## citA (Putative citrate synthase 2), Mycobacterium tuberculosis

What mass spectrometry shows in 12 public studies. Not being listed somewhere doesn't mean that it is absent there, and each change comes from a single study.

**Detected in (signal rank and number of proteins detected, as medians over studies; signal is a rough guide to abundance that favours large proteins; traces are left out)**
* cultured cells | rank 560 of 2000 (11 studies, middle half 380 to 630)

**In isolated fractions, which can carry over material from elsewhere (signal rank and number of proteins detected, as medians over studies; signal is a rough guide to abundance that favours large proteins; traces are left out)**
* cultured cells, culture medium | rank 190 of 730 (1 study)

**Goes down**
* culture filtrate of Mycobacterium tuberculosis clinical isolate S169 cultures | acid stress pH 4.5 vs pH 6.5 | 6.6x (n=3)